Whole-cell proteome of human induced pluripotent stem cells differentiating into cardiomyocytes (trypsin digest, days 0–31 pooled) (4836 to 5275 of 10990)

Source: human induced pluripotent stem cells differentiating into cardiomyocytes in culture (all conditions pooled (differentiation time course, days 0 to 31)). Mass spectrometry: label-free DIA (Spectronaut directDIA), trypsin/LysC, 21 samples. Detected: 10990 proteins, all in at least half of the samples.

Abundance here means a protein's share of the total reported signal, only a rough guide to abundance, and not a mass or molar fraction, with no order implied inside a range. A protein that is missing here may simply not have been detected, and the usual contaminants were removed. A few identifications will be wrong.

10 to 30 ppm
- A0A6Q8PF18 – Tripartite motif-containing protein 2
- ABHD17B – Alpha/beta hydrolase domain-containing protein 17B
- ABR – Active breakpoint cluster region-related protein
- ACAP2 – Arf-GAP with coiled-coil, ANK repeat and PH domain-containing protein 2
- ACTR10 – Actin-related protein 10
- ACTR5 – Actin-related protein 5
- ACTR8 – Actin-related protein 8
- ADGRG2 – Adhesion G-protein coupled receptor G2
- ADISSP – Adipose-secreted signaling protein
- AFF4 – AF4/FMR2 family member 4
- AKT1S1 – Proline-rich AKT1 substrate 1
- ALAD – Delta-aminolevulinic acid dehydratase
- ALG12 – Dol-P-Man:Man(7)GlcNAc(2)-PP-Dol alpha-1,6-mannosyltransferase
- ALG6 – Dolichyl pyrophosphate Man9GlcNAc2 alpha-1,3-glucosyltransferase
- ALKBH4 – Alpha-ketoglutarate-dependent dioxygenase alkB homolog 4
- ANAPC5 – Anaphase-promoting complex subunit 5
- ANKRD40 – Ankyrin repeat domain-containing protein 40
- ANKRD46 – Ankyrin repeat domain-containing protein 46
- ANXA4 – Annexin A4
- APIP – Methylthioribulose-1-phosphate dehydratase
- ARB2A – Cotranscriptional regulator ARB2A
- ARFRP1 – ADP-ribosylation factor-related protein 1
- ARHGAP42 – Rho GTPase-activating protein 42
- ARHGEF10 – Rho guanine nucleotide exchange factor 10
- ARHGEF11 – Rho guanine nucleotide exchange factor 11
- ARIH1 – E3 ubiquitin-protein ligase ARIH1
- ARK2N – Protein ARK2N
- ARLN – Sarcoplasmic/endoplasmic reticulum calcium ATPase regulator ARLN
- ARMC9 – LisH domain-containing protein ARMC9
- ARRB2 – Beta-arrestin-2
- ASH1L – Histone-lysine N-methyltransferase ASH1L
- ATE1 – Arginyl-tRNA--protein transferase 1
- ATG5 – Autophagy protein 5
- ATP5F1E/ATP5F1EP2 – ATP synthase F(1) complex subunit epsilon, mitochondrial
- ATRAID – All-trans retinoic acid-induced differentiation factor
- ATXN3 – Ataxin-3
- ATXN7L3B – Ataxin-7-like protein 3B
- AVL9 – Late secretory pathway protein AVL9 homolog
- B3GNT7 – Hexosyltransferase
- BAG4 – BAG family molecular chaperone regulator 4
- BANP – Protein BANP
- BAZ1A – Bromodomain adjacent to zinc finger domain protein 1A
- BGN – Biglycan
- BIN1 – Myc box-dependent-interacting protein 1
- BLOC1S2 – Biogenesis of lysosome-related organelles complex 1 subunit 2
- BMP7 – Bone morphogenetic protein 7
- BORCS6 – BLOC-1-related complex subunit 6
- BRAP – BRCA1-associated protein
- BRCA1 – Breast cancer type 1 susceptibility protein
- BRPF3 – Bromodomain and PHD finger-containing protein 3
- BTN2A1 – Butyrophilin subfamily 2 member A1
- C14orf180 – Chromosome 14 open reading frame 180
- C19orf47 – Uncharacterized protein C19orf47
- C1D – Nuclear nucleic acid-binding protein C1D
- C1orf122 – Uncharacterized protein C1orf122
- C5orf24 – UPF0461 protein C5orf24
- CA5B – Carbonic anhydrase 5B, mitochondrial
- CALB1 – Calbindin
- CARNMT1 – Carnosine N-methyltransferase
- CCDC25 – Coiled-coil domain-containing protein 25
- CCDC43 – Coiled-coil domain-containing protein 43
- CCDC9 – Coiled-coil domain containing 9
- CCDC93 – Coiled-coil domain-containing protein 93
- CCNT2 – Cyclin-T2
- CD320 – CD320 antigen
- CDC42EP4 – Cdc42 effector protein 4
- CDK7 – Cyclin-dependent kinase 7
- CENPH – Centromere protein H
- CEP131 – Centrosomal protein of 131 kDa
- CEP41 – Centrosomal protein of 41 kDa
- CEP44 – Centrosomal protein of 44 kDa
- CERS6 – Ceramide synthase 6
- CHDH – Choline dehydrogenase, mitochondrial
- CHMP4A – Charged multivesicular body protein 4A
- CIR1 – Corepressor interacting with RBPJ 1
- CIZ1 – Cip1-interacting zinc finger protein
- CKS2 – Cyclin-dependent kinases regulatory subunit 2
- CLCN6 – H(+)/Cl(-) exchange transporter 6
- CLEC16A – Protein CLEC16A
- CLN3 – Battenin
- COL26A1 – Collagen alpha-1(XXVI) chain
- COL4A6 – Collagen alpha-6(IV) chain
- COL7A1 – Collagen alpha-1(VII) chain
- COMMD8 – COMM domain-containing protein 8
- COMMD9 – COMM domain-containing protein 9
- COQ7 – NADPH-dependent 3-demethoxyubiquinone 3-hydroxylase, mitochondrial
- COX19 – Cytochrome c oxidase assembly protein COX19
- CREBBP – CREB-binding protein
- CRISPLD1 – Cysteine-rich secretory protein LCCL domain-containing 1
- CSRP1 – Cysteine and glycine-rich protein 1
- CTNND2 – Catenin delta 2
- CTSH – Cathepsin H
- CXCL12 – Stromal cell-derived factor 1
- DCAF1 – DDB1- and CUL4-associated factor 1
- DCTD – Deoxycytidylate deaminase
- DCUN1D3 – DCN1-like protein 3
- DDX19B – RNA helicase
- DDX31 – ATP-dependent DNA helicase DDX31
- DDX55 – ATP-dependent RNA helicase DDX55
- DENND10 – DENN domain-containing protein 10
- DGCR8 – Microprocessor complex subunit DGCR8
- DIP2B – Disco-interacting protein 2 homolog B
- DNAJB12 – DnaJ (Hsp40) homolog, subfamily B, member 12, isoform CRA_c
- DNAJC17 – DnaJ homolog subfamily C member 17
- DOCK9 – Dedicator of cytokinesis 9
- DPH1 – 2-(3-amino-3-carboxypropyl)histidine synthase subunit 1
- DPH5 – Diphthine methyl ester synthase
- DPY19L3 – Protein C-mannosyl-transferase DPY19L3
- DSN1 – Kinetochore-associated protein DSN1 homolog
- DUS2 – tRNA-dihydrouridine(20) synthase [NAD(P)+]-like
- DUS3L – tRNA-dihydrouridine(47) synthase [NAD(P)(+)]-like
- ECD – Protein ecdysoneless homolog
- EDEM3 – ER degradation-enhancing alpha-mannosidase-like protein 3
- EEFSEC – Selenocysteine-specific elongation factor
- EFCAB14 – EF-hand calcium-binding domain-containing protein 14
- EIF1AD – Probable RNA-binding protein EIF1AD
- ELL – RNA polymerase II elongation factor ELL
- ELMO2 – Engulfment and cell motility protein 2
- EMSY – BRCA2-interacting transcriptional repressor EMSY
- ENST00000341463_12
- ENST00000449818_1
- EPHA1 – Ephrin type-A receptor 1
- EPHA4 – Ephrin type-A receptor 4
- EPHB4 – Ephrin type-B receptor 4
- ERBIN – Erbin
- ERI1 – 3'-5' exoribonuclease 1
- ESRP1 – Epithelial splicing regulatory protein 1
- ETV6 – Transcription factor ETV6
- EXOC6 – Exocyst complex component 6
- FADD – FAS-associated death domain protein
- FAM133B – Protein FAM133B
- FAM171A1 – Protein FAM171A1
- FAM20B – Glycosaminoglycan xylosylkinase
- FAR1 – Fatty acyl-CoA reductase 1
- FBXL18 – F-box/LRR-repeat protein 18
- FBXO30 – F-box only protein 30
- FDX2 – Ferredoxin-2, mitochondrial
- FGD4 – FYVE, RhoGEF and PH domain containing 4
- FPGS – Folylpolyglutamate synthase, mitochondrial
- FSHR – Follicle-stimulating hormone receptor
- FTSJ1 – tRNA (cytidine(32)/guanosine(34)-2'-O)-methyltransferase
- GABPB1 – GA-binding protein subunit beta-1
- GATAD1 – GATA zinc finger domain-containing protein 1
- GBA2 – Non-lysosomal glucosylceramidase
- GDAP2 – Ganglioside-induced differentiation-associated protein 2
- GDF6 – Growth/differentiation factor 6
- GEMIN8 – Gem-associated protein 8
- GGT7 – Glutathione hydrolase 7
- GINS1 – DNA replication complex GINS protein PSF1
- GLRX – Glutaredoxin-1
- GMEB2 – Glucocorticoid modulatory element-binding protein 2
- GNPAT – Dihydroxyacetone phosphate acyltransferase
- GORASP1 – Golgi reassembly-stacking protein 1
- GPALPP1 – GPALPP motifs-containing protein 1
- GPAT4 – Glycerol-3-phosphate acyltransferase 4
- GSKIP – GSK3B-interacting protein
- GTPBP6 – Putative GTP-binding protein 6
- HAUS1 – HAUS augmin-like complex subunit 1
- HEATR6 – HEAT repeat-containing protein 6
- HEPH – Hephaestin
- HMCES – Abasic site processing protein HMCES
- HMG20B – SWI/SNF-related matrix-associated actin-dependent regulator of chromatin subfamily E member 1-related
- HPCAL1 – Hippocalcin-like protein 1
- HSPB8 – Heat shock protein beta-8
- HVCN1 – Voltage-gated hydrogen channel 1
- ICAM3 – Intercellular adhesion molecule 3
- IFT172 – Intraflagellar transport protein 172 homolog
- IGLON5 – IgLON family member 5
- IGSF3 – Immunoglobulin superfamily member 3
- ING5 – Inhibitor of growth protein 5
- INIP – SOSS complex subunit C
- INO80C – INO80 complex subunit C
- INO80E – INO80 complex subunit E
- IRF3 – Interferon regulatory factor 3
- ITM2B – Integral membrane protein 2B
- JADE1 – Protein Jade-1
- JAG1 – Protein jagged-1
- JCAD – Junctional cadherin 5-associated protein
- KANK1 – KN motif and ankyrin repeat domain-containing protein 1
- KAT2A – Histone acetyltransferase KAT2A
- KDM4A – Lysine-specific demethylase 4A
- KDM5A – Lysine-specific demethylase 5A
- KIAA1143 – Uncharacterized protein KIAA1143
- KIF20B – Kinesin-like protein KIF20B
- KMT2B – Histone-lysine N-methyltransferase 2B
- KMT2D – Histone-lysine N-methyltransferase 2C
- KYAT1 – Kynurenine--oxoglutarate transaminase 1
- L3MBTL2 – Lethal(3)malignant brain tumor-like protein 2
- LCP1 – Plastin-2
- LMBRD1 – Lysosomal cobalamin transport escort protein LMBD1
- LMNA – Prelamin-A/C
- LRAT – Lecithin retinol acyltransferase
- LRSAM1 – E3 ubiquitin-protein ligase LRSAM1
- LTN1 – E3 ubiquitin-protein ligase listerin
- LZIC – Protein LZIC
- LZTFL1 – Leucine zipper transcription factor-like protein 1
- LZTS2 – Leucine zipper putative tumor suppressor 2
- MAGED1 – Melanoma-associated antigen D1
- MAGED4 – Melanoma-associated antigen D4
- MALT1 – Mucosa-associated lymphoid tissue lymphoma translocation protein 1
- MAN1A2 – Mannosyl-oligosaccharide 1,2-alpha-mannosidase IB
- MAOB – Amine oxidase [flavin-containing] B
- MAP3K7 – Mitogen-activated protein kinase kinase kinase 7
- MAP4K3 – Mitogen-activated protein kinase kinase kinase kinase 3
- MAPK10 – Mitogen-activated protein kinase 10
- MAX – Protein max
- MCEE – Methylmalonyl-CoA epimerase, mitochondrial
- MED11 – Mediator of RNA polymerase II transcription subunit 11
- MED19 – Mediator of RNA polymerase II transcription subunit 19
- MED28 – Mediator of RNA polymerase II transcription subunit 28
- MED29 – Mediator of RNA polymerase II transcription subunit 29
- METTL14 – N(6)-adenosine-methyltransferase non-catalytic subunit METTL14
- MEX3A – RNA-binding protein MEX3A
- MGRN1 – E3 ubiquitin-protein ligase MGRN1
- MIB2 – E3 ubiquitin-protein ligase MIB2
- MICALL1 – MICAL-like protein 1
- MIDEAS – Mitotic deacetylase associated SANT domain protein
- MIS18A – Protein Mis18-alpha
- MLLT1 – Protein ENL
- MON2 – Protein MON2 homolog
- MRM2 – rRNA methyltransferase 2, mitochondrial
- MRPL30 – Large ribosomal subunit protein uL30m
- MRPL32 – Large ribosomal subunit protein bL32m
- MRPL35 – Large ribosomal subunit protein bL35m
- MSL1 – Male-specific lethal 1 homolog
- MSTO1 – Protein misato homolog 1
- MSTRG.13339.1_16
- MSTRG.21823.11_22
- MSTRG.221.2_1
- MSTRG.23083.4_3
- MSTRG.4535.3_10
- MT-CO1 – Cytochrome c oxidase subunit 1
- MTF2 – Metal-response element-binding transcription factor 2
- MTMR2 – Phosphatidylinositol-3,5-bisphosphate 3-phosphatase MTMR2
- MTNAP1 – Mitochondrial nucleoid-associated protein 1
- MUL1 – Mitochondrial ubiquitin ligase activator of NFKB 1
- MYCBP2 – E3 ubiquitin-protein ligase MYCBP2
- MYD88 – Myeloid differentiation primary response protein MyD88
- MYO1E – Unconventional myosin-Ie
- NAA30 – N-alpha-acetyltransferase 30
- NARF – Nuclear prelamin A recognition factor
- NAXD – ATP-dependent (S)-NAD(P)H-hydrate dehydratase
- NBEA – Neurobeachin
- NCAPD3 – Condensin-2 complex subunit D3
- NCOA6 – Nuclear receptor coactivator 6
- NEMP1 – Nuclear envelope integral membrane protein 1
- NFATC2IP – NFATC2-interacting protein
- NGFR – Tumor necrosis factor receptor superfamily member 16
- NHEJ1 – Non-homologous end-joining factor 1
- NHLRC3 – NHL repeat-containing protein 3
- NIBAN2 – Protein Niban 2
- NLE1 – Notchless protein homolog 1
- NME6 – Nucleoside diphosphate kinase 6
- NME7 – Nucleoside diphosphate kinase homolog 7
- NMNAT1 – Nicotinamide/nicotinic acid mononucleotide adenylyltransferase 1
- NMRAL1 – NmrA-like family domain-containing protein 1
- NOA1 – Nitric oxide-associated protein 1
- NOL4L – Nucleolar protein 4 like
- NOL8 – Nucleolar protein 8
- NOM1 – Nucleolar MIF4G domain-containing protein 1
- NOVA1 – RNA-binding protein Nova-1
- NRBF2 – Nuclear receptor-binding factor 2
- NSD1 – Histone-lysine N-methyltransferase, H3 lysine-36 specific
- NT5C3A – Cytosolic 5'-nucleotidase 3A
- NUDT8 – Mitochondrial coenzyme A diphosphatase NUDT8
- ORAI1 – Calcium release-activated calcium channel protein 1
- ORC6 – Origin recognition complex subunit 6
- OSBP2 – Oxysterol-binding protein 2
- OTX2 – Homeobox protein OTX2
- PACSIN1 – Protein kinase C and casein kinase substrate in neurons protein 1
- PANX1 – Pannexin-1
- PAXIP1 – PAX-interacting protein 1
- PCIF1 – mRNA (2'-O-methyladenosine-N(6)-)-methyltransferase
- PCMTD1 – Protein-L-isoaspartate O-methyltransferase domain-containing protein 1
- PDCD2L – Programmed cell death protein 2-like
- PDCL – Phosducin-like protein
- PDPK1 – 3-phosphoinositide-dependent protein kinase 1
- PEX5 – Peroxisomal targeting signal 1 receptor
- PFKFB4 – 6-phosphofructo-2-kinase/fructose-2,6-bisphosphatase 4
- PHC2 – Polyhomeotic-like protein 2
- PHKA2 – Phosphorylase b kinase regulatory subunit alpha, liver isoform
- PIGU – GPI-anchor transamidase component PIGU
- PIMREG – PICALM interacting mitotic regulator
- PLN – Phospholamban
- PLSCR1 – Phospholipid scramblase 1
- PNPLA2 – Patatin-like phospholipase domain-containing protein 2
- POLA1 – DNA polymerase alpha catalytic subunit
- POLQ – DNA polymerase theta
- POLRMT – DNA-directed RNA polymerase, mitochondrial
- PPCS – Phosphopantothenate--cysteine ligase
- PPDPF – Pancreatic progenitor cell differentiation and proliferation factor
- PPFIBP2 – PPFIA binding protein 2
- PPIC – Peptidyl-prolyl cis-trans isomerase C
- PPIP5K2 – Inositol hexakisphosphate and diphosphoinositol-pentakisphosphate kinase
- PPM1F – Protein phosphatase 1F
- PPM1H – Protein phosphatase 1H
- PPP3CB – Serine/threonine-protein phosphatase 2B catalytic subunit beta isoform
- PRDM10 – PR domain zinc finger protein 10
- PRTG – Protogenin
- PTGR2 – Prostaglandin reductase 2
- PTPRZ1 – Receptor-type tyrosine-protein phosphatase zeta
- PVR – PVR cell adhesion molecule
- PWWP2A – PWWP domain-containing protein 2A
- PYCARD – Apoptosis-associated speck-like protein containing a CARD
- PYCR3 – Pyrroline-5-carboxylate reductase 3
- RAB33B – Ras-related protein Rab-33B
- RAB3A – Ras-related protein Rab-3A
- RAB6B – Ras-related protein Rab-6B
- RABGGTB – Geranylgeranyl transferase type-2 subunit beta
- RAVER2 – Ribonucleoprotein PTB-binding 2
- RBM4B – RNA-binding protein 4B
- RELCH – RAB11-binding protein RELCH
- RERE – Arginine-glutamic acid dipeptide repeats protein
- RFT1 – Man(5)GlcNAc(2)-PP-dolichol translocation protein RFT1
- RHOBTB3 – Rho-related BTB domain-containing protein 3
- RHPN2 – Rhophilin-2
- RNASEH2C – Ribonuclease H2 subunit C
- RNF167 – E3 ubiquitin-protein ligase RNF167
- RP9 – Retinitis pigmentosa 9 protein
- RRAGB – Ras-related GTP-binding protein B
- RRAS – Ras-related protein R-Ras
- RSL24D1 – Probable ribosome biogenesis protein RLP24
- RWDD4 – RWD domain-containing protein 4
- RXRB – Retinoic acid receptor RXR-beta
- SARDH – Sarcosine dehydrogenase, mitochondrial
- SCAI – Protein SCAI
- SCD5 – Stearoyl-CoA desaturase 5
- SDHD – Succinate dehydrogenase [ubiquinone] cytochrome b small subunit, mitochondrial
- SENP1 – Sentrin-specific protease 1
- SEPHS2 – Selenide, water dikinase 2
- SERINC1 – Serine incorporator 1
- SETX – Probable helicase senataxin
- SHROOM2 – Protein Shroom2
- SHTN1 – Shootin-1
- SIAE – Sialate O-acetylesterase
- SINHCAF – SIN3-HDAC complex-associated factor
- SIRPA – Tyrosine-protein phosphatase non-receptor type substrate 1
- SIX5 – Homeobox protein SIX5
- SLAIN2 – SLAIN motif-containing protein 2
- SLC16A2 – Monocarboxylate transporter 8
- SLC30A7 – Zinc transporter 7
- SLC37A1 – Glucose-6-phosphate exchanger SLC37A1
- SLC8A1 – Sodium/calcium exchanger 1
- SLC9A1 – Sodium/hydrogen exchanger 1
- SLC9A6 – Sodium/hydrogen exchanger 6
- SLU7 – Pre-mRNA-splicing factor SLU7
- SMG1 – Serine/threonine-protein kinase SMG1
- SMG8 – Nonsense-mediated mRNA decay factor SMG8
- SMYD5 – Protein-lysine N-trimethyltransferase SMYD5
- SNTB1 – Beta-1-syntrophin
- SNX13 – Sorting nexin-13
- SNX29 – Sorting nexin-29
- SPATS2L – SPATS2-like protein
- SPG11 – Spatacsin
- SPPL2B – Signal peptide peptidase-like 2B
- SPRYD4 – SPRY domain-containing protein 4
- STAM2 – Signal transducing adapter molecule 2
- STEEP1 – STING ER exit protein
- STIM1 – Stromal interaction molecule 1
- STK38L – Serine/threonine-protein kinase 38-like
- SUMF1 – Formylglycine-generating enzyme
- SYNGR2 – Synaptogyrin-2
- SZRD1 – SUZ RNA-binding domain-containing
- TAF12 – Transcription initiation factor TFIID subunit 12
- TASOR2 – Protein TASOR 2
- TBCC – Tubulin-specific chaperone C
- TBCEL – Tubulin-specific chaperone cofactor E-like protein
- TCAF1 – TRPM8 channel-associated factor 1
- TCTN3 – Tectonic-3
- TDP2 – Tyrosyl-DNA phosphodiesterase 2
- TDRD3 – Tudor domain-containing protein 3
- TDRP – Testis development-related protein
- TEFM – Transcription elongation factor, mitochondrial
- TGS1 – Trimethylguanosine synthase
- TMEM120A – Transmembrane protein 120A
- TMEM184C – Transmembrane protein 184C
- TMEM222 – Transmembrane protein 222
- TMEM259 – Membralin
- TMF1 – TATA element modulatory factor
- TMPRSS13 – Transmembrane protease serine 13
- TNIK – TRAF2 and NCK-interacting protein kinase
- TPBG – Trophoblast glycoprotein
- TPST1 – Protein-tyrosine sulfotransferase 1
- TRIM27 – Zinc finger protein RFP
- TRIM3 – Tripartite motif-containing protein 3
- TRIT1 – tRNA dimethylallyltransferase
- TRMT61B – tRNA (adenine(58)-N(1))-methyltransferase, mitochondrial
- TTC13 – Tetratricopeptide repeat protein 13
- TTK – Dual specificity protein kinase TTK
- TUBA8 – Tubulin alpha chain
- TUBGCP3 – Gamma-tubulin complex component 3
- TUT1 – Speckle targeted PIP5K1A-regulated poly(A) polymerase
- TXNIP – Thioredoxin-interacting protein
- TYK2 – Non-receptor tyrosine-protein kinase TYK2
- TYMS – Thymidylate synthase
- UBAC1 – Ubiquitin-associated domain-containing protein 1
- UBE2T – Ubiquitin conjugating enzyme E2 T
- UBR1 – E3 ubiquitin-protein ligase UBR1
- UBXN6 – UBX domain-containing protein 6
- UGT3A1 – UDP-glucuronosyltransferase 3A1
- UIMC1 – BRCA1-A complex subunit RAP80
- UQCC4 – Ubiquinol-cytochrome c reductase complex assembly factor 4
- URI1 – Unconventional prefoldin RPB5 interactor 1
- URM1 – Ubiquitin-related modifier 1
- UTP11 – Probable U3 small nucleolar RNA-associated protein 11
- VAMP7 – Vesicle-associated membrane protein 7
- VIPAS39 – Spermatogenesis-defective protein 39 homolog
- VPS26B – Vacuolar protein sorting-associated protein 26B
- VPS35L – VPS35 endosomal protein-sorting factor-like
- VPS41 – Vacuolar protein sorting-associated protein 41 homolog
- VPS52 – Vacuolar protein sorting-associated protein 52 homolog
- WBP4 – WW domain-binding protein 4
- WDR44 – WD repeat-containing protein 44
- WDR55 – WD repeat-containing protein 55
- WLS – Protein wntless homolog
- WWOX – WW domain-containing oxidoreductase
- YBX2 – Y-box-binding protein 2
- YIPF5 – Protein YIPF5
- YRDC – Threonylcarbamoyl-AMP synthase
- YTHDF1 – YTH domain-containing family protein 1
- ZC3H7A – Zinc finger CCCH domain-containing protein 7A
- ZDHHC18 – Palmitoyltransferase ZDHHC18
- ZFAND6 – AN1-type zinc finger protein 6
- ZFP91 – E3 ubiquitin-protein ligase ZFP91
- ZFTRAF1 – Zinc finger TRAF-type-containing protein 1
- ZFYVE26 – Zinc finger FYVE domain-containing protein 26
- ZGPAT – Zinc finger CCCH-type with G patch domain-containing protein
- ZMYND11 – Zinc finger MYND domain-containing protein 11
- ZNF121 – Zinc finger protein 121
- ZNF280C – Zinc finger protein 280C
- ZNF292 – Zinc finger protein 292
- ZNF451 – E3 SUMO-protein ligase ZNF451
- ZNF521 – Zinc finger protein 521
- ZNF592 – Zinc finger protein 592
- ZNF629 – Zinc finger protein 629
- ZNF644 – Zinc finger protein 644
- ZNF649 – Zinc finger protein 649
- ZNF668 – Zinc finger protein 668
- ZNF706 – Zinc finger protein 706
- ZNF813 – Zinc finger protein 813